CAR 7:0;diacid

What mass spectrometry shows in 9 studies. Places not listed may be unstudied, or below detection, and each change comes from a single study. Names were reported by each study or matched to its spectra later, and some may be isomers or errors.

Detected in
* blood plasma (Homo sapiens); 2 studies
* cerebrospinal fluid (Homo sapiens); 1 study
* liver (Mus musculus); 1 study
* lung (Mus musculus); 1 study
* skeletal muscle (tibialis anterior) (Mus musculus); 1 study
* skeletal muscle (upper arm) (Mus musculus); 1 study
* peripheral blood mononuclear cells (Mus musculus); 1 study
* spleen macrophages (Mus musculus); 1 study
* liver macrophages (Mus musculus); 1 study
* kidney (Mus musculus); 1 study
* blood plasma (Rattus norvegicus); 1 study
* blood serum (Rattus norvegicus); 1 study

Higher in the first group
* 60 min after 90-minute run vs before run, in plasma of young adult volunteers: 1.7-fold (n=19)